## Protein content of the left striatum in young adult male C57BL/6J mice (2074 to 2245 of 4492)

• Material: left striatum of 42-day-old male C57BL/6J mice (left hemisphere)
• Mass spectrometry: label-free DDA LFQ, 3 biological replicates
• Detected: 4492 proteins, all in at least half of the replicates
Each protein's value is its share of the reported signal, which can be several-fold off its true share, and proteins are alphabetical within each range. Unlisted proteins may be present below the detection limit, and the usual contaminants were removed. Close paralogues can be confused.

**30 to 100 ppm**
{"symbol": "4931406C07Rik", "protein_id": "Q91V76", "protein": "Ester hydrolase C11orf54 homolog"}
{"symbol": "Abcd3", "protein_id": "P55096", "protein": "ATP-binding cassette sub-family D member 3"}
{"symbol": "Abracl", "protein_id": "Q4KML4", "protein": "Costars family protein ABRACL"}
{"symbol": "Acaca", "protein_id": "Q5SWU9", "protein": "Acetyl-CoA carboxylase 1"}
{"symbol": "Acadsb", "protein_id": "Q9DBL1", "protein": "Short/branched chain specific acyl-CoA dehydrogenase, mitochondrial"}
{"symbol": "Ace", "protein_id": "P09470", "protein": "Angiotensin-converting enzyme"}
{"symbol": "Acsf3", "protein_id": "Q3URE1", "protein": "Malonate--CoA ligase ACSF3, mitochondrial"}
{"symbol": "Agpat1", "protein_id": "O35083", "protein": "1-acyl-sn-glycerol-3-phosphate acyltransferase alpha"}
{"symbol": "Alyref", "protein_id": "O08583", "protein": "THO complex subunit 4"}
{"symbol": "Ankfy1", "protein_id": "Q810B6", "protein": "Rabankyrin-5"}
{"symbol": "Apba1", "protein_id": "B2RUJ5", "protein": "Amyloid-beta A4 precursor protein-binding family A member 1"}
{"symbol": "Arcn1", "protein_id": "Q5XJY5", "protein": "Coatomer subunit delta"}
{"symbol": "Arf4", "protein_id": "P61750", "protein": "ADP-ribosylation factor 4"}
{"symbol": "Arhgap5", "protein_id": "P97393", "protein": "Rho GTPase-activating protein 5"}
{"symbol": "Asap2", "protein_id": "Q7SIG6", "protein": "Arf-GAP with SH3 domain, ANK repeat and PH domain-containing protein 2"}
{"symbol": "Asphd2", "protein_id": "Q80VP9", "protein": "Aspartate beta-hydroxylase domain-containing protein 2"}
{"symbol": "Avl9", "protein_id": "Q80U56", "protein": "Late secretory pathway protein AVL9 homolog"}
{"symbol": "Bcas3", "protein_id": "Q8CCN5", "protein": "BCAS3 microtubule associated cell migration factor"}
{"symbol": "Bckdha", "protein_id": "P50136", "protein": "2-oxoisovalerate dehydrogenase subunit alpha, mitochondrial"}
{"symbol": "Blvrb", "protein_id": "Q923D2", "protein": "Flavin reductase (NADPH)"}
{"symbol": "Bub3", "protein_id": "Q9WVA3", "protein": "Mitotic checkpoint protein BUB3"}
{"symbol": "Camkk1", "protein_id": "Q8VBY2", "protein": "Calcium/calmodulin-dependent protein kinase kinase 1"}
{"symbol": "Cdc42bpa", "protein_id": "Q3UU96", "protein": "Serine/threonine-protein kinase MRCK alpha"}
{"symbol": "Cdipt", "protein_id": "Q8VDP6", "protein": "CDP-diacylglycerol--inositol 3-phosphatidyltransferase"}
{"symbol": "Cetn2", "protein_id": "Q9R1K9", "protein": "Centrin-2"}
{"symbol": "Chd4", "protein_id": "Q6PDQ2", "protein": "Chromodomain-helicase-DNA-binding protein 4"}
{"symbol": "Chmp7", "protein_id": "Q8R1T1", "protein": "Charged multivesicular body protein 7"}
{"symbol": "Clpb", "protein_id": "Q60649", "protein": "Mitochondrial disaggregase"}
{"symbol": "Cnpy2", "protein_id": "Q9QXT0", "protein": "Protein canopy homolog 2"}
{"symbol": "Cnr1", "protein_id": "P47746", "protein": "Cannabinoid receptor 1"}
{"symbol": "Cpped1", "protein_id": "Q8BFS6", "protein": "Serine/threonine-protein phosphatase CPPED1"}
{"symbol": "Cryl1", "protein_id": "Q99KP3", "protein": "Lambda-crystallin homolog"}
{"symbol": "Dag1", "protein_id": "Q62165", "protein": "Dystroglycan 1"}
{"symbol": "Dip2c", "protein_id": "B2RQ71", "protein": "Dip2c protein"}
{"symbol": "Dnajc8", "protein_id": "Q6NZB0", "protein": "DnaJ homolog subfamily C member 8"}
{"symbol": "Drd1", "protein_id": "Q61616", "protein": "D(1A) dopamine receptor"}
{"symbol": "Edc4", "protein_id": "Q3UJB9", "protein": "Enhancer of mRNA-decapping protein 4"}
{"symbol": "Eef1e1", "protein_id": "Q9D1M4", "protein": "Eukaryotic translation elongation factor 1 epsilon-1"}
{"symbol": "Eif3d", "protein_id": "O70194", "protein": "Eukaryotic translation initiation factor 3 subunit D"}
{"symbol": "Eif3j1/Eif3j2", "protein_id": "Q3UGC7", "protein": "Eukaryotic translation initiation factor 3 subunit J-A"}
{"symbol": "Eml1", "protein_id": "Q05BC3", "protein": "Echinoderm microtubule-associated protein-like 1"}
{"symbol": "Erc1", "protein_id": "Q99MI1", "protein": "ELKS/Rab6-interacting/CAST family member 1"}
{"symbol": "Ergic1", "protein_id": "Q9DC16", "protein": "Endoplasmic reticulum-Golgi intermediate compartment protein 1"}
{"symbol": "Exoc3", "protein_id": "Q6KAR6", "protein": "Exocyst complex component 3"}
{"symbol": "Exoc5", "protein_id": "Q3TPX4", "protein": "Exocyst complex component 5"}
{"symbol": "Exoc6b", "protein_id": "A6H5Z3", "protein": "Exocyst complex component 6B"}
{"symbol": "F8a1", "protein_id": "Q00558", "protein": "40-kDa huntingtin-associated protein"}
{"symbol": "Fam114a2", "protein_id": "Q8VE88", "protein": "Protein FAM114A2"}
{"symbol": "Fam171a2", "protein_id": "A2A699", "protein": "Protein FAM171A2"}
{"symbol": "Fam98b", "protein_id": "Q80VD1", "protein": "Protein FAM98B"}
{"symbol": "Fmn2", "protein_id": "Q9JL04", "protein": "Formin-2"}
{"symbol": "Ftl1", "protein_id": "P29391", "protein": "Ferritin light chain 1"}
{"symbol": "Gabbr1", "protein_id": "Q9WV18", "protein": "Gamma-aminobutyric acid type B receptor subunit 1"}
{"symbol": "Gabrb3", "protein_id": "P63080", "protein": "Gamma-aminobutyric acid receptor subunit beta-3"}
{"symbol": "Gak", "protein_id": "Q99KY4", "protein": "Cyclin-G-associated kinase"}
{"symbol": "Gfra2", "protein_id": "O08842", "protein": "GDNF family receptor alpha-2"}
{"symbol": "Gid8", "protein_id": "Q9D7M1", "protein": "Glucose-induced degradation protein 8 homolog"}
{"symbol": "Gipc1", "protein_id": "Q9Z0G0", "protein": "PDZ domain-containing protein GIPC1"}
{"symbol": "Gldc", "protein_id": "Q91W43", "protein": "Glycine dehydrogenase (decarboxylating), mitochondrial"}
{"symbol": "Gnpda1", "protein_id": "O88958", "protein": "Glucosamine-6-phosphate deaminase 1"}
{"symbol": "Gria3", "protein_id": "B0QZW1", "protein": "Glutamate receptor 3"}
{"symbol": "Grm1", "protein_id": "P97772", "protein": "Metabotropic glutamate receptor 1"}
{"symbol": "Grpel1", "protein_id": "Q99LP6", "protein": "GrpE protein homolog 1, mitochondrial"}
{"symbol": "Gstm7/Gstm2", "protein_id": "Q80W21", "protein": "Glutathione S-transferase Mu 7"}
{"symbol": "Gucy1a1", "protein_id": "Q9ERL9", "protein": "Guanylate cyclase soluble subunit alpha-1"}
{"symbol": "H1-4", "protein_id": "P43274", "protein": "Histone H1.4"}
{"symbol": "H2bu2/H2bc26/H2bc21", "protein_id": "Q9D2U9", "protein": "H2B.U histone 2"}
{"symbol": "Hcn1", "protein_id": "O88704", "protein": "Potassium/sodium hyperpolarization-activated cyclic nucleotide-gated channel 1"}
{"symbol": "Hdac2", "protein_id": "P70288", "protein": "Histone deacetylase 2"}
{"symbol": "Hecw2", "protein_id": "Q6I6G8", "protein": "E3 ubiquitin-protein ligase HECW2"}
{"symbol": "Hsd17b11", "protein_id": "Q9EQ06", "protein": "Estradiol 17-beta-dehydrogenase 11"}
{"symbol": "Hspa1a/Hspa1b", "protein_id": "Q61696", "protein": "Heat shock 70 kDa protein 1A"}
{"symbol": "Itm2b", "protein_id": "O89051", "protein": "Integral membrane protein 2B"}
{"symbol": "Itm2c", "protein_id": "Q91VK4", "protein": "Integral membrane protein 2C"}
{"symbol": "Jpt1", "protein_id": "P97825", "protein": "Jupiter microtubule associated homolog 1"}
{"symbol": "Kazn", "protein_id": "Q69ZS8", "protein": "Kazrin"}
{"symbol": "Kif3b", "protein_id": "Q61771", "protein": "Kinesin-like protein KIF3B"}
{"symbol": "Macrod2", "protein_id": "Q3UYG8", "protein": "ADP-ribose glycohydrolase MACROD2"}
{"symbol": "Mark3", "protein_id": "Q03141", "protein": "MAP/microtubule affinity-regulating kinase 3"}
{"symbol": "Mdp1", "protein_id": "Q9D967", "protein": "Magnesium-dependent phosphatase 1"}
{"symbol": "Metap2", "protein_id": "O08663", "protein": "Methionine aminopeptidase 2"}
{"symbol": "Mpc2", "protein_id": "Q9D023", "protein": "Mitochondrial pyruvate carrier 2"}
{"symbol": "Mpp1", "protein_id": "P70290", "protein": "55 kDa erythrocyte membrane protein"}
{"symbol": "Mtmr1", "protein_id": "Q9Z2C4", "protein": "Phosphatidylinositol-3-phosphate phosphatase MTMR1"}
{"symbol": "Mtmr2", "protein_id": "Q9Z2D1", "protein": "Phosphatidylinositol-3,5-bisphosphate 3-phosphatase MTMR2"}
{"symbol": "Mtnd4", "protein_id": "P03911", "protein": "NADH-ubiquinone oxidoreductase chain 4"}
{"symbol": "Ncln", "protein_id": "Q8VCM8", "protein": "BOS complex subunit NCLN"}
{"symbol": "Nid1", "protein_id": "P10493", "protein": "Nidogen-1"}
{"symbol": "Nos1", "protein_id": "Q9Z0J4", "protein": "Nitric oxide synthase 1"}
{"symbol": "Nrdc", "protein_id": "Q8BHG1", "protein": "Nardilysin"}
{"symbol": "Nudcd3", "protein_id": "Q8R1N4", "protein": "NudC domain-containing protein 3"}
{"symbol": "Oxsr1", "protein_id": "Q6P9R2", "protein": "Serine/threonine-protein kinase OSR1"}
{"symbol": "Paip1", "protein_id": "Q8VE62", "protein": "Polyadenylate-binding protein-interacting protein 1"}
{"symbol": "Pck2", "protein_id": "Q8BH04", "protein": "Phosphoenolpyruvate carboxykinase [GTP], mitochondrial"}
{"symbol": "Pdcd10", "protein_id": "Q8VE70", "protein": "Programmed cell death protein 10"}
{"symbol": "Pfdn2", "protein_id": "O70591", "protein": "Prefoldin subunit 2"}
{"symbol": "Plxnb2", "protein_id": "B2RXS4", "protein": "Plexin-B2"}
{"symbol": "Ppif", "protein_id": "Q99KR7", "protein": "Peptidyl-prolyl cis-trans isomerase F, mitochondrial"}
{"symbol": "Ppm1b", "protein_id": "P36993", "protein": "Protein phosphatase 1B"}
{"symbol": "Ppp2r2d", "protein_id": "Q925E7", "protein": "Serine/threonine-protein phosphatase 2A 55 kDa regulatory subunit B delta isoform"}
{"symbol": "Ppp2r5a", "protein_id": "Q6PD03", "protein": "Serine/threonine-protein phosphatase 2A 56 kDa regulatory subunit alpha isoform"}
{"symbol": "Ppp6c", "protein_id": "Q9CQR6", "protein": "Serine/threonine-protein phosphatase 6 catalytic subunit"}
{"symbol": "Ppp6r3", "protein_id": "Q922D4", "protein": "Serine/threonine-protein phosphatase 6 regulatory subunit 3"}
{"symbol": "Prickle2", "protein_id": "Q80Y24", "protein": "Prickle-like protein 2"}
{"symbol": "Prrt3", "protein_id": "Q6PE13", "protein": "Proline-rich transmembrane protein 3"}
{"symbol": "Ptprn2", "protein_id": "P80560", "protein": "Receptor-type tyrosine-protein phosphatase N2"}
{"symbol": "Ptrh2", "protein_id": "Q8R2Y8", "protein": "Peptidyl-tRNA hydrolase 2, mitochondrial"}
{"symbol": "Rab11fip5", "protein_id": "A0A0N4SW73", "protein": "Rab11 family-interacting protein 5"}
{"symbol": "Ranbp2", "protein_id": "Q9ERU9", "protein": "E3 SUMO-protein ligase RanBP2"}
{"symbol": "Rap2a", "protein_id": "Q80ZJ1", "protein": "Ras-related protein Rap-2a"}
{"symbol": "Rbfox1/Rbfox2", "protein_id": "Q9JJ43", "protein": "RNA binding protein fox-1 homolog 1"}
{"symbol": "Rgs7bp", "protein_id": "Q8BQP9", "protein": "Regulator of G-protein signaling 7-binding protein"}
{"symbol": "Rpl18a", "protein_id": "P62717", "protein": "Large ribosomal subunit protein eL20"}
{"symbol": "Rpl19", "protein_id": "P84099", "protein": "Large ribosomal subunit protein eL19"}
{"symbol": "Rpl29", "protein_id": "P47915", "protein": "Large ribosomal subunit protein eL29"}
{"symbol": "Rpl32", "protein_id": "P62911", "protein": "Large ribosomal subunit protein eL32"}
{"symbol": "Rps11", "protein_id": "P62281", "protein": "Small ribosomal subunit protein uS17"}
{"symbol": "Rps23", "protein_id": "P62267", "protein": "Small ribosomal subunit protein uS12"}
{"symbol": "Rps25", "protein_id": "P62852", "protein": "Small ribosomal subunit protein eS25"}
{"symbol": "Rps26", "protein_id": "P62855", "protein": "Small ribosomal subunit protein eS26"}
{"symbol": "Rps27", "protein_id": "Q6ZWU9", "protein": "Small ribosomal subunit protein eS27"}
{"symbol": "Rps6ka2", "protein_id": "Q9WUT3", "protein": "Ribosomal protein S6 kinase alpha-2"}
{"symbol": "Rras2", "protein_id": "P62071", "protein": "Ras-related protein R-Ras2"}
{"symbol": "S100a13", "protein_id": "P97352", "protein": "Protein S100-A13"}
{"symbol": "Scn4b", "protein_id": "Q7M729", "protein": "Sodium channel regulatory subunit beta-4"}
{"symbol": "Scrn2", "protein_id": "Q8VCA8", "protein": "Secernin-2"}
{"symbol": "Sdhc", "protein_id": "Q9CZB0", "protein": "Succinate dehydrogenase cytochrome b560 subunit, mitochondrial"}
{"symbol": "Sf3a1", "protein_id": "Q8K4Z5", "protein": "Splicing factor 3A subunit 1"}
{"symbol": "Sh3gl3", "protein_id": "Q62421", "protein": "Endophilin-A3"}
{"symbol": "Slc25a13", "protein_id": "Q9QXX4", "protein": "Electrogenic aspartate/glutamate antiporter SLC25A13, mitochondrial"}
{"symbol": "Slc25a27", "protein_id": "Q9D6D0", "protein": "Mitochondrial uncoupling protein 4"}
{"symbol": "Slc2a1", "protein_id": "P17809", "protein": "Solute carrier family 2, facilitated glucose transporter member 1"}
{"symbol": "Slc39a10", "protein_id": "Q6P5F6", "protein": "Zinc transporter ZIP10"}
{"symbol": "Slc4a3", "protein_id": "P16283", "protein": "Anion exchange protein 3"}
{"symbol": "Slc6a7", "protein_id": "Q6PGE7", "protein": "Sodium-dependent proline transporter"}
{"symbol": "Slc7a14", "protein_id": "Q8BXR1", "protein": "Solute carrier family 7 member 14"}
{"symbol": "Snrpb2", "protein_id": "Q9CQI7", "protein": "U2 small nuclear ribonucleoprotein B''"}
{"symbol": "Snrpd2", "protein_id": "P62317", "protein": "Small nuclear ribonucleoprotein Sm D2"}
{"symbol": "Snrpd3", "protein_id": "P62320", "protein": "Small nuclear ribonucleoprotein Sm D3"}
{"symbol": "Snta1", "protein_id": "Q61234", "protein": "Alpha-1-syntrophin"}
{"symbol": "Srgap1", "protein_id": "Q91Z69", "protein": "SLIT-ROBO Rho GTPase-activating protein 1"}
{"symbol": "Sri", "protein_id": "Q6P069", "protein": "Sorcin"}
{"symbol": "Srrm2", "protein_id": "Q8BTI8", "protein": "Serine/arginine repetitive matrix protein 2"}
{"symbol": "Srsf2", "protein_id": "Q62093", "protein": "Serine/arginine-rich splicing factor 2"}
{"symbol": "Ssbp1", "protein_id": "Q9CYR0", "protein": "Single-stranded DNA-binding protein, mitochondrial"}
{"symbol": "Stub1", "protein_id": "Q9WUD1", "protein": "E3 ubiquitin-protein ligase CHIP"}
{"symbol": "Stum", "protein_id": "Q0VBF8", "protein": "Protein stum homolog"}
{"symbol": "Stx16", "protein_id": "Q8BVI5", "protein": "Syntaxin-16"}
{"symbol": "Taco1", "protein_id": "Q8K0Z7", "protein": "Translational activator of cytochrome c oxidase 1"}
{"symbol": "Tcaf1", "protein_id": "Q8BNE1", "protein": "TRPM8 channel-associated factor 1"}
{"symbol": "Tcp11l1", "protein_id": "Q8BTG3", "protein": "T-complex protein 11-like protein 1"}
{"symbol": "Tdrkh", "protein_id": "Q80VL1", "protein": "Tudor and KH domain-containing protein"}
{"symbol": "Tigar", "protein_id": "Q8BZA9", "protein": "Fructose-2,6-bisphosphatase TIGAR"}
{"symbol": "Timm50", "protein_id": "Q9D880", "protein": "Mitochondrial import inner membrane translocase subunit TIM50"}
{"symbol": "Tmed2", "protein_id": "Q9R0Q3", "protein": "Transmembrane emp24 domain-containing protein 2"}
{"symbol": "Tmem11", "protein_id": "Q8BK08", "protein": "Transmembrane protein 11, mitochondrial"}
{"symbol": "Tmpo", "protein_id": "Q61029", "protein": "Lamina-associated polypeptide 2, isoforms beta/delta/epsilon/gamma"}
{"symbol": "Tra2b", "protein_id": "P62996", "protein": "Transformer-2 protein homolog beta"}
{"symbol": "Trappc10", "protein_id": "Q3TLI0", "protein": "Trafficking protein particle complex subunit 10"}
{"symbol": "Tsc22d1", "protein_id": "P62500", "protein": "TSC22 domain family protein 1"}
{"symbol": "Ttr", "protein_id": "P07309", "protein": "Transthyretin"}
{"symbol": "Ttyh3", "protein_id": "Q6P5F7", "protein": "Protein tweety homolog 3"}
{"symbol": "Urod", "protein_id": "P70697", "protein": "Uroporphyrinogen decarboxylase"}
{"symbol": "Vps16", "protein_id": "Q920Q4", "protein": "Vacuolar protein sorting-associated protein 16 homolog"}
{"symbol": "Vps26a", "protein_id": "P40336", "protein": "Vacuolar protein sorting-associated protein 26A"}
{"symbol": "Vps4a", "protein_id": "Q8VEJ9", "protein": "Vacuolar protein sorting-associated protein 4A"}
{"symbol": "Vps50", "protein_id": "Q8CI71", "protein": "Syndetin"}
{"symbol": "Vta1", "protein_id": "Q9CR26", "protein": "Vacuolar protein sorting-associated protein VTA1 homolog"}
{"symbol": "Vti1a", "protein_id": "Q5FWJ7", "protein": "Vesicle transport through interaction with t-SNAREs homolog 1A"}
{"symbol": "Wdfy3", "protein_id": "Q6VNB8", "protein": "WD repeat and FYVE domain-containing protein 3"}
{"symbol": "Wdr54", "protein_id": "Q9R0D8", "protein": "WD repeat-containing protein 54"}
{"symbol": "Ybx1", "protein_id": "P62960", "protein": "Y-box-binding protein 1"}